## Spink4 Serine protease inhibitor Kazal-type 4, Mus musculus [O35679]

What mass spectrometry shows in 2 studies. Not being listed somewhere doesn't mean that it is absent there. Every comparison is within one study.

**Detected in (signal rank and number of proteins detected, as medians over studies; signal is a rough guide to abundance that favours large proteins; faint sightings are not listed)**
- urine [#390 of 2000 (1 study)]
- Paneth cells (Mus musculus with Salmonella enterica) [#1000 of 4600 (1 study)]
- Paneth cells [#1200 of 4600 (1 study)]